**Fructose-bisphosphate aldolase 1, cytoplasmic (FBA1) in Oryza sativa [P17784]**

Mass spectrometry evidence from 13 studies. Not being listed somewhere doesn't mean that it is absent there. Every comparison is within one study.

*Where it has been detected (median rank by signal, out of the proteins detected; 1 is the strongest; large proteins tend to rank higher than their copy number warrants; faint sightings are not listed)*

  shoot: #15 of 4300 (1 study)
  shoot (Oryza sativa with Rhizoctonia solani): #15 of 4300 (1 study)
  cultured cells: #29 of 1900 (1 study)
  seed: #160 of 6000 (1 study)
  seedling: #170 of 4200 (1 study)
  anther: #120 of 1700 (1 study)
  leaf: #220 of 4500 (8 studies, middle half 74 to 360)
  leaf (Oryza sativa with Magnaporthe oryzae): #270 of 2300 (1 study)
  leaf (Oryza sativa with Schizotetranychus oryzae): #170 of 510 (1 study)

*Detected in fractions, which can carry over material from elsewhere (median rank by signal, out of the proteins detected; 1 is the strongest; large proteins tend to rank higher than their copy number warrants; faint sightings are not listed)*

  shoot, extracellular vesicles: #34 of 3900 (1 study)
  shoot, extracellular vesicles (Oryza sativa with Rhizoctonia solani): #38 of 3300 (1 study)
  mature grain, starch granules: #210 of 1200 (1 study)